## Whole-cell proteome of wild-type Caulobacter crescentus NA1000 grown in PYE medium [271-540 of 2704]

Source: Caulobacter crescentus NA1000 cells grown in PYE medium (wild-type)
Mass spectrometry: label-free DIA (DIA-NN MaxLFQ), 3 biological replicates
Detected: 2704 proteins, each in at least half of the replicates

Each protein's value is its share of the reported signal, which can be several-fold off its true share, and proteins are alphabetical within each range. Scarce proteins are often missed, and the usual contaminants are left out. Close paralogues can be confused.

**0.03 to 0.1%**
Acetyl-coenzyme A carboxylase carboxyl transferase subunit alpha (accA) [B8H2N7]
Arginine biosynthesis bifunctional protein ArgJ (argJ) [A0A0H3CE38]
Arginine--tRNA ligase (argS) [B8H4W0]
3-phosphoshikimate 1-carboxyvinyltransferase (aroA) [B8H6A8]
Chorismate synthase (aroC) [B8H3W7]
Bactofilin B BacB (bacB) [A0A0H3CDZ6]
Beta-barrel assembly machine (BAM) protein BamB (bamB) [A0A0H3C8T6]
Outer membrane protein assembly factor BamD (bamD) [A0A0H3C8V9]
Beta-barrel assembly machine (BAM) protein BamE (bamE) [A0A0H3C826]
Biotin synthase (bioB) [B8H640]
Carbamoyl-phosphate synthase small chain (carA) [A0A0H3CB10]
Carbamoyl-phosphate synthase large chain (carB) [A0A0H3CC22]
Enoyl-CoA hydratase (CCNA_00006) [A0A0H3C490]
Putative NADH dehydrogenase/NAD(P)H nitroreductase CCNA_00059 (CCNA_00059) [B8GXF0]
Mitochondrial-type Fe-S cluster assembly protein NFU (CCNA_00060) [A0A0H3C5V1]
3-ketoacyl-CoA thiolase (CCNA_00075) [A0A0H3C565]
3-hydroxyacyl CoA dehydrogenase (CCNA_00123) [A0A0H3C4J0]
Exopolysaccharide transport family protein (CCNA_00163) [A0A0H3C4L4]
NUP-family purine nucleoside permease (CCNA_00187) [A0A0H3C3Z4]
Outer membrane protein (CCNA_00201) [A0A0H3C5D4]
Succinyl-CoA:3-ketoacid-coenzyme A transferase subunit B (CCNA_00207) [A0A0H3C682]
Porphyromonas-type peptidyl-arginine deiminase (CCNA_00211) [A0A0H3C5E1]
N-carbamoylputrescine amidase (CCNA_00212) [A0A0H3C689]
UDP-N-acetylglucosamine 4,6-dehydratase (CCNA_00233) [A0A0H3C4S3]
C4-dicarboxylate transport protein (CCNA_00264) [A0A0H3C369]
Nucleoid-associated protein CCNA_00269 (CCNA_00269) [B8GYD9]
Autotransporter protein (CCNA_00290) [A0A0H3C5K7]
Zn-dependent protease family protein (CCNA_00311) [A0A0H3C495]
Low-affinity zinc transport protein (CCNA_00323) [A0A0H3C3B1]
TonB-dependent receptor (CCNA_00338) [A0A0H3C5N1]
Deoxyhypusine synthase-like protein (CCNA_00364) [A0A0H3C5P8]
Phosphonates-binding protein (CCNA_00367) [A0A0H3C4D8]
Methyl-accepting chemotaxis protein (CCNA_00439) [A0A0H3C6V6]
Chemotaxis receiver domain protein cheYII (CCNA_00446) [A0A0H3C4P3]
UDP-galactopyranose mutase (CCNA_00465) [A0A0H3C4Q9]
Glycosyltransferase (CCNA_00466) [A0A0H3C5G9]
Zn-dependent hydrolase, glyoxalase II family (CCNA_00483) [A0A0H3C6Y7]
Glycosyl transferase family protein (CCNA_00502) [A0A0H3C700]
Cytochrome c1 (CCNA_00507) [A0A0H3C704]
DHOdehase (CCNA_00562) [A0A0H3C744]
Alpha-1,2-mannosidase (CCNA_00610) [A0A0H3C5V0]
5-methylcytosine-specific restriction enzyme MRR (CCNA_00658) [A0A0H3C4A5]
CarD-family transcriptional regulator (CCNA_00690) [A0A0H3C7K7]
Ferredoxin (CCNA_00691) [A0A0H3C4E0]
3-hydroxybutyryl-CoA dehydrogenase (CCNA_00752) [A0A0H3C7Q1]
Chemotaxis protein cheW (CCNA_00803) [A0A0H3C4M8]
Outer membrane efflux protein (CCNA_00849) [A0A0H3C7Y7]
Periplasmic multidrug efflux lipoprotein (CCNA_00851) [A0A0H3C5Q7]
Glutaredoxin (CCNA_00872) [A0A0H3C4T7]
ATP-dependent RNA helicase (CCNA_00878) [A0A0H3C5T6]
DUF4167 domain-containing protein (CCNA_00920) [A0A0H3C6N5]
Riboflavin synthase alpha chain (CCNA_00930) [A0A0H3C6P4]
TetR-family transcriptional regulator (CCNA_00967) [A0A0H3C628]
Putative phosphatase (CCNA_00973) [A0A0H3C6T6]
Gamma-glutamyltranspeptidase (CCNA_01035) [A0A0H3C5B7]
TonB-dependent receptor (CCNA_01042) [A0A0H3C705]
Conserved hypothetical cytosolic protein (CCNA_01139) [A0A0H3C6K4]
Chorismate mutase (CCNA_01173) [A0A0H3C6N4]
Zinc dependent phospholipase C/S1-P1 nuclease-family protein (CCNA_01183) [A0A0H3C6P5]
Membrane alanine aminopeptidase (CCNA_01202) [A0A0H3C5Y0]
Nucleotidyltransferase family protein (CCNA_01210) [A0A0H3C7D9]
Phosphatidylglycerophosphate synthase (CCNA_01217) [A0A0H3C8X4]
Probable acyl carrier protein CCNA_01221 (CCNA_01221) [A0A0H3C7L7]
Acyl-CoA dehydrogenase, short-chain specific (CCNA_01369) [A0A0H3C7X5]
Metal-dependent hydrolase (CCNA_01406) [A0A0H3C6G1]
Acyl-CoA dehydrogenase, short-chain specific (CCNA_01412) [A0A0H3C6G8]
Electron transport complex I subunit, NADH-ubiquinone oxidoreductase (CCNA_01453) [A0A0H3C847]
Uncharacterized protein (CCNA_01480) [A0A0H3C815]
Uncharacterized protein (CCNA_01533) [A0A0H3C7L3]
Lipoprotein (CCNA_01534) [A0A0H3C865]
Single-stranded DNA-binding protein (CCNA_01535) [A0A0H3C8A7]
2-dehydro-3-deoxygluconokinase (CCNA_01563) [A0A0H3C7R2]
Xaa-pro aminopeptidase (CCNA_01593) [A0A0H3C8H0]
Peptidyl-prolyl cis-trans isomerase (CCNA_01653) [A0A0H3C9Y1]
Arginine N-succinyltransferase, beta chain (CCNA_01678) [A0A0H3CA03]
Phe-4-monooxygenase (CCNA_01684) [A0A0H3C764]
Short chain dehydrogenase (CCNA_01728) [A0A0H3C836]
TonB-dependent outer membrane receptor (CCNA_01738) [A0A0H3C848]
Thioredoxin peroxidase (CCNA_01745) [A0A0H3C7B2]
FeS assembly SUF system protein (CCNA_01935) [A0A0H3C9H0]
Alpha/beta hydrolase family protein (CCNA_01943) [A0A0H3C8L2]
Biotin carboxylase (CCNA_01961) [A0A0H3CAS3]
Metal-dependent hydrolase (CCNA_02012) [A0A0H3C8R5]
Imidazolonepropionase related amidohydrolase (CCNA_02051) [A0A0H3C8U8]
Methylmalonyl-CoA carboxylase, carboxyltransferase subunit (CCNA_02054) [A0A0H3CB02]
Anhydromuramoyl-peptide exo-beta-N-acetylglucosaminidase (CCNA_02085) [A0A0H3C9G9]
Short-chain alcohol dehydrogenase (CCNA_02178) [A0A0H3C9R0]
O-phosphoserine phosphohydrolase (CCNA_02182) [A0A0H3C974]
Curli production assembly/transport component csgg (CCNA_02207) [A0A0H3CBG3]
Old yellow enzyme (OYE)-family NADH:flavin oxidoreductase (CCNA_02213) [A0A0H3C8H7]
Xaa-pro dipeptidyl-peptidase (CCNA_02237) [A0A0H3CBJ5]
Endoribonuclease L-PSP (CCNA_02241) [A0A0H3CA66]
Methylcrotonyl-CoA carboxylase biotin-containing subunit (CCNA_02250) [A0A0H3C9X8]
Methylcrotonyl-CoA carboxylase carboxyl transferase subunit (CCNA_02252) [A0A0H3CBL1]
Isovaleryl-CoA dehydrogenase (CCNA_02254) [A0A0H3C9D3]
Propionyl-CoA carboxylase (CCNA_02261) [A0A0H3CA85]
Thiol:disulfide interchange protein tlpA (CCNA_02293) [A0A0H3CAB2]
Hypoxanthine-guanine phosphoribosyltransferase (CCNA_02297) [A0A0H3CA25]
2'-deoxycytidine 5'-triphosphate deaminase (CCNA_02320) [A0A0H3C8S3]
Phosphomannomutase/phosphoglucomutase (CCNA_02347) [A0A0H3CAF5]
Membrane-bound aldehyde dehydrogenase, large subunit (CCNA_02352) [A0A0H3CA84]
Methylmalonic acid semialdehyde dehydrogenase (CCNA_02357) [A0A0H3CA89]
Glutathione reductase (CCNA_02387) [A0A0H3C9N8]
Uncharacterized protein (CCNA_02395) [A0A0H3C9P1]
N-acyl-L-amino acid amidohydrolase (CCNA_02540) [A0A0H3C9C6]
Glucokinase (CCNA_02549) [A0A0H3CAT2]
Glutaredoxin (CCNA_02591) [A0A0H3CA63]
Lipoprotein (CCNA_02597) [A0A0H3C9H7]
S-(hydroxymethyl)glutathione dehydrogenase (CCNA_02601) [A0A0H3CCJ0]
LasT-family rRNA methylase (CCNA_02605) [A0A0H3CB27]
Fumarylacetoacetase superfamily protein (CCNA_02614) [A0A0H3CB03]
Aminopeptidase (CCNA_02627) [A0A0H3CB13]
3-hydroxybutyryl-CoA dehydratase (CCNA_02658) [A0A0H3CCN9]
Serine-pyruvate aminotransferase (CCNA_02687) [A0A0H3CB84]
ABC transporter substrate-binding protein (CCNA_02716) [A0A0H3CCW7]
Peptidase, M16 family (CCNA_02721) [A0A0H3CCX1]
Porin (CCNA_02741) [A0A0H3CBE4]
Two-component response regulator (CCNA_02845) [A0A0H3CD88]
Periplasmic serine endoprotease DegP-like (CCNA_02846) [A0A0H3CA51]
Peptidyl-prolyl cis-trans isomerase (CCNA_02889) [A0A0H3CBQ0]
Thioredoxin reductase (CCNA_02964) [A0A0H3CAF0]
MCP-signal associated domain protein (CCNA_02976) [A0A0H3CB44]
Alkyl hydroperoxide reductase C (CCNA_03012) [A0A0H3CDP2]
TonB-dependent receptor (CCNA_03023) [A0A0H3CAJ6]
M61 glycyl aminopeptidase (CCNA_03146) [A0A0H3CCH2]
DUF4198 domain-containing protein (CCNA_03157) [A0A0H3CE32]
Lipid A 3-O-deacylase PagL (CCNA_03202) [A0A0H3CBQ1]
M28-family zinc peptidase (CCNA_03205) [A0A0H3CE84]
Lrp-family transcriptional regulator (CCNA_03281) [A0A0H3CCW8]
Beta-lactamase family protein (CCNA_03294) [A0A0H3CB89]
D-3-phosphoglycerate dehydrogenase (CCNA_03322) [A0A0H3CCT7]
Protein QmcA (CCNA_03485) [A0A0H3CDE5]
Glutathione-dependent peroxiredoxin (CCNA_03505) [A0A0H3CD91]
UPF0301 protein CCNA_03506 (CCNA_03506) [B8H5C6]
Zn-dependent protease TldD (CCNA_03522) [A0A0H3CDI5]
Di-/tripeptide transporter (CCNA_03524) [A0A0H3CBT4]
Uncharacterized protein (CCNA_03604) [A0A0H3CDT3]
Ribonucleoside-diphosphate reductase (CCNA_03607) [A0A0H3CC10]
PiuB-related membrane protein (CCNA_03616) [A0A0H3CDU1]
NADP-dependent malic enzyme (CCNA_03663) [A0A0H3CFK2]
DUF1318 domain-containing protein (CCNA_03667) [A0A0H3CDZ2]
Superoxide dismutase (CCNA_03672) [A0A0H3CDZ7]
Peptidase, M16 family (CCNA_03699) [A0A0H3CC94]
Lipopolysaccharide export system ATP-binding protein LptB (CCNA_03714) [A0A0H3CCX7]
NADH-ubiquinone oxidoreductase subunit (CCNA_03718) [A0A0H3CCA7]
Transketolase (CCNA_03735) [A0A0H3CFS6]
Cysteine synthase (CCNA_03740) [A0A0H3CE62]
L-threonine dehydratase catabolic TdcB (CCNA_03750) [A0A0H3CE74]
PaaI-family thioesterase (CCNA_03760) [A0A0H3CE86]
DUF1993 domain-containing protein (CCNA_03769) [A0A0H3CD32]
Conserved hypothetical secreted protein (CCNA_03780) [A0A0H3CD68]
Succinyl-CoA:coenzyme A transferase (CCNA_03840) [A0A0H3CG62]
Fructokinase (CCNA_03849) [A0A0H3CE85]
Tim44-like domain protein (CCNA_03857) [A0A0H3CE89]
DUF3576 domain-containing protein (CCNA_03864) [A0A0H3CEJ8]
HD family metal-dependent phosphohydrolase (CCNA_03892) [A0A0H3ICY6]
DUF3253 domain-containing protein (CCNA_03897) [A0A0H3ICZ1]
Protein-glutamate methylesterase/protein-glutamine glutaminase (cheB) [A0A0H3C3R5]
Chemotaxis receiver domain protein cheYI (cheYI) [A0A0H3C4N9]
Histidine phosphotransferase ChpT (chpT) [A0A0H3CDR5]
Two-component receiver protein CpdR (cpdR) [A0A0H3C5J9]
Intermediate filament-like cell shape determinant creS (creS) [A0A0H3CD98]
Cell cycle transcriptional regulator CtrA (ctrA) [B8H358]
Cysteine--tRNA ligase (cysS) [B8GZS3]
4-hydroxy-tetrahydrodipicolinate synthase (dapA) [A0A0H3C8Z8]
D-alanine--D-alanine ligase (ddl) [A0A0H3CA93]
Peptide deformylase (def) [B8GYE3]
GGDEF diguanylate cyclase DgcB (dgcB) [A0A0H3CAN8]
Cell division protein DipM (dipM) [A0A0H3C9Q9]
Chromosomal replication initiator protein DnaA (dnaA) [B8GWW5]
1-deoxy-D-xylulose-5-phosphate synthase (dxs) [B8GXC4]
Phosphogluconate dehydratase (edd) [A0A0H3CB86]
Probable GTP-binding protein EngB (engB) [B8H1E7]
GTPase Era (era) [B8H630]
3-hydroxydecanoyl-[acyl-carrier-protein] dehydratase (fabA) [B8GVZ8]
Hypoxia transcriptional regulator FixK (fixK) [A0A0H3C6K6]
Bifunctional protein FolD (folD) [B8H4A3]
Cell division protein FtsN (ftsN) [B8GX61]
Ferric uptake regulation protein (fur) [A0A0H3C2M1]
Esterase lipase family protein FzeB (fzeB) [A0A0H3CDE1]
Glucokinase (glk) [B8GXA8]
Bifunctional protein GlmU (glmU) [B8GYT1]
Fructose-1,6-bisphosphatase (glpX) [A0A0H3C840]
Glutamate--tRNA ligase (gltX) [A0A0H3C8P5]
Serine hydroxymethyltransferase (glyA) [A0A0H3C7W2]
Guanylate kinase (gmk) [A0A0H3C8Q7]
Inosine-5'-monophosphate dehydrogenase (guaB) [A0A0H3C768]
DNA gyrase subunit A (gyrA) [A0A0H3C8L4]
DNA gyrase subunit B (gyrB) [B8GXQ0]
Uroporphyrinogen decarboxylase (hemE) [B8GW41]
1-(5-phosphoribosyl)-5-[(5-phosphoribosylamino)methylideneamino] imidazole-4-carboxamide isomerase (hisA) [A0A0H3CG72]
Histidine--tRNA ligase (hisS) [A0A0H3CFG4]
Ribosome hibernation promoting factor (hpf) [A0A0H3CE34]
Histidine ammonia-lyase (hutH) [B8H2S1]
Urocanate hydratase (hutU) [B8H2R9]
Inositol ABC transporter, periplasmic inositol-binding protein IbpA (ibpA) [A0A0H3C834]
Integration host factor subunit beta (ihfB) [B8H6A5]
Isoleucine--tRNA ligase (ileS) [A0A0H3C4H2]
Malonate-semialdehyde dehydrogenase IolA (iolA) [A0A0H3C960]
Myo-inositol catabolism protein IolB (iolB) [A0A0H3C7W4]
Probable potassium transport system protein Kup (kup) [B8GXM1]
Elongation factor 4 (lepA) [B8H2Z7]
Leucine--tRNA ligase (leuS) [B8GW27]
Lon protease (lon) [B8GX12]
Acyl-[acyl-carrier-protein]--UDP-N-acetylglucosamine O-acyltransferase (lpxA) [B8GWR1]
Methionine--tRNA ligase (metG) [B8H5U4]
Transcription-repair-coupling factor (mfd) [A0A0H3C9F5]
Division plane positioning ATPase MipZ (mipZ) [A0A0H3CA70]
Membrane endopeptidase MmpA (mmpA) [A0A0H3CAV1]
Peptide methionine sulfoxide reductase MsrA (msrA) [A0A0H3C6C7]
UDP-N-acetylenolpyruvoylglucosamine reductase (murB) [B8H085]
UDP-N-acetylmuramoyl-L-alanyl-D-glutamate--2,6-diaminopimelate ligase (murE) [A0A0H3CAA4]
DNA mismatch repair protein MutL (mutL) [B8H173]
DNA mismatch repair protein MutS (mutS) [A0A0H3C2I6]
Quinolinate synthase (nadA) [B8H2F3]
NADH-quinone oxidoreductase subunit B (nuoB) [B8GWV5]
NADH-quinone oxidoreductase subunit F (nuoF) [A0A0H3C9B9]
NADH-quinone oxidoreductase subunit I (nuoI) [A0A0H3C9M5]
NADH-quinone oxidoreductase subunit J (nuoJ) [A0A0H3C9B2]
Aspartate 1-decarboxylase (panD) [B8GYS2]
Chromosome partitioning protein ParA (parA) [B8GW31]
Chromosome-partitioning protein ParB (parB) [B8GW30]
DNA topoisomerase 4 subunit A (parC) [A0A0H3C8F5]
DNA topoisomerase 4 subunit B (parE) [A0A0H3C9E0]
Penicillin-insensitive transglycosylase (pbpX) [A0A0H3C6C5]
Phosphonates import ATP-binding protein PhnC (phnC) [A0A0H3C3F1]
Anti-anti sigma factor/receiver protein PhyR (phyR) [A0A0H3CBZ6]
Ribosomal protein L11 methyltransferase (prmA) [A0A0H3C9U3]
Phosphate import ATP-binding protein PstB (pstB) [B8GYG4]
Protease II PtrB (ptrB) [A0A0H3C724]
Adenylosuccinate synthetase (purA) [B8H3C9]
Amidophosphoribosyltransferase (purF) [A0A0H3C8U0]
Phosphoribosylformylglycinamidine synthase subunit PurQ (purQ) [A0A0H3C9G6]
CTP synthase (pyrG) [B8GW64]
Uridylate kinase (pyrH) [A0A0H3C997]
Quinol cytochrome oxidase polypeptide I (qoxB) [A0A0H3C8Y3]
NADPH-dependent 7-cyano-7-deazaguanine reductase (queF) [B8H0X4]
Protein RecA (recA) [B8H3I7]
Multifunctional fusion protein (ribA) [A0A0H3C6U2]
Ribulose-phosphate 3-epimerase (rpe) [A0A0H3C4H5]
Ribonuclease PH (rph) [B8GXP2]
Large ribosomal subunit protein bL33 (rpmG) [B8GZL9]
Large ribosomal subunit protein bL36 (rpmJ) [B8H4S1]
DNA-directed RNA polymerase subunit omega (rpoZ) [B8H618]
Type I protein secretion ATP-binding protein RsaD (rsaD) [A0A0H3C5F7]
Membrane fusion protein (MFP) family protein (rsaE) [A0A0H3C6E1]
Ribosomal silencing factor RsfS (rsfS) [A0A0H3CCI2]
Protein translocase subunit SecD (secD) [A0A0H3C9Q4]
Protein translocase subunit SecE (secE) [A0A0H3CEJ9]
Protein-export membrane protein SecF (secF) [A0A0H3C9F6]
Protein translocase subunit SecY (secY) [A0A0H3C710]
Serine--tRNA ligase (serS) [B8GX53]
Serine palmitoyltransferase (spt) [A0A0H3C7E9]
ATP-dependent transporter SufC (sufC) [A0A0H3C8K7]
Tol-Pal system protein TolB (tolB) [A0A0H3CCV1]
TolQ protein (tolQ) [A0A0H3CBC4]
DNA topoisomerase 1 (topA) [A0A0H3CA12]
Tryptophan synthase alpha chain (trpA) [B8H661]
Tryptophan synthase beta chain (trpB) [A0A0H3CFJ6]
Anthranilate synthase component 1 (trpE) [A0A0H3C9J6]
Tryptophan--tRNA ligase (trpS) [A0A0H3C3N8]
Tyrosine--tRNA ligase (tyrS) [B8GWL9]
Valine--tRNA ligase (valS) [A0A0H3C981]
Exodeoxyribonuclease 7 small subunit (xseB) [B8GXC6]
Ribosome-binding ATPase YchF (ychF) [A0A0H3C709]
Glucose-6-phosphate 1-dehydrogenase (zwf) [A0A0H3C940]

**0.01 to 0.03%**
Replicative DNA helicase (CCNA_01737) [A0A0H3C7A8]
Acylamino-acid-releasing enzyme (CCNA_02065) [A0A0H3C9P9]
Glutathione peroxidase (CCNA_02273) [A0A0H3CBN3]
Inosine-uridine nucleoside N-ribohydrolase (CCNA_02698) [A0A0H3CBA8]